Title: Tc00.1047053510655.40 (Uncharacterized protein), Trypanosoma cruzi [Q4DFY6]

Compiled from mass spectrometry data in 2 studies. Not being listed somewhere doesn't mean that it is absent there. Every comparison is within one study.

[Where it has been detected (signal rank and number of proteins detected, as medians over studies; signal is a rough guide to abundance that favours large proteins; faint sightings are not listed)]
• epimastigotes [rank 2500 of 7500 (1 study)]
• cultured cells [rank 1700 of 3200 (1 study)]
• cultured cells (Trypanosoma cruzi with Rattus norvegicus) [rank 1700 of 3100 (1 study)]
• amastigotes [rank 2700 of 4700 (1 study)]

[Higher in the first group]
• metacyclic trypomastigotes vs epimastigotes [Trypanosoma cruzi Sylvio X10 metacyclic trypomastigotes purified from culture vs Trypanosoma cruzi Sylvio X10 epimastigotes from axenic culture]: 1.9-fold (n=4)
• amastigotes vs epimastigotes [Trypanosoma cruzi Sylvio X10 amastigotes purified from infected H9-C2 cardiomyocyte cultures vs Trypanosoma cruzi Sylvio X10 epimastigotes from axenic culture]: 1.6-fold (n=4)